== Oryza sativa RPS26 (Small ribosomal subunit protein eS26) [P49216] ==

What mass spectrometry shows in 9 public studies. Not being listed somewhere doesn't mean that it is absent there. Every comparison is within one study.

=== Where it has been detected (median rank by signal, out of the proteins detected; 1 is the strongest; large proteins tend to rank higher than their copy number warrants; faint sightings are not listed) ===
leaf (Oryza sativa with Magnaporthe oryzae) [rank 310 of 2300 (1 study)]
cultured cells [rank 490 of 1900 (1 study)]
seedling [rank 1100 of 4200 (1 study)]
leaf [rank 1200 of 4500 (6 studies, 190 to 6800)]
seed [rank 2200 of 6000 (1 study)]

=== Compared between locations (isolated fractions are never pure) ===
Oryza sativa | seed vs leaf | 6.3× higher (n=3)